**Mus musculus Ighv5-16 (Immunoglobulin heavy variable 5-16) [A0A075B5R0]**

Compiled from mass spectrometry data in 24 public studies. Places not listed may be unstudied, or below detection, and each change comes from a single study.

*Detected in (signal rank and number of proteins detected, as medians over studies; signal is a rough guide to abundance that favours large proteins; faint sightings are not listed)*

• blood plasma — #200 of 440 (7 studies, 160 to 350)
• efferent mesenteric lymph — #190 of 350 (1 study)
• cerebrospinal fluid — #820 of 1900 (4 studies, 280 to 1300)
• synovial fluid — #840 of 2000 (1 study)
• bloodstream-form parasites (Trypanosoma brucei brucei with Mus musculus) — #1900 of 5300 (1 study)
• small intestine epithelium — #2500 of 4900 (1 study)
• heart — #3300 of 5900 (3 studies, 1000 to 3600)
• liver — #4100 of 7400 (2 studies, 3800 to 4300)
• intestine — #4900 of 8000 (1 study)
• lung — #5300 of 8800 (2 studies, 4600 to 6000)
• thoracic aorta — #5300 of 7900 (1 study)

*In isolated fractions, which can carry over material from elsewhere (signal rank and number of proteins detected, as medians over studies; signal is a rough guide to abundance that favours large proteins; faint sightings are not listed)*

• blood serum, depleted of abundant proteins — #160 of 570 (1 study)

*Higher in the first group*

• high-fat diet vs chow diet, both without exercise, in blood plasma of male C57BL/6J mice: 1.7× (n=11)
• 12 days after Trypanosoma brucei brucei infection vs before infection, in haptoglobin-knockout mice, in blood plasma of haptoglobin-knockout mice: 7.9× (n=3)
• bleomycin-induced fibrosis at day 28 vs healthy day 0, in lung tissue of mice: 2.3× (n=4)
• 4 weeks vs 1 week of age, in spleen of C57BL/6J mice: 2.7× (n=10)

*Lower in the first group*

• hepatocyte Tsc1 knockout vs wild type, in livers of adult female mice after 24 h fasting: 1.5× (n=4)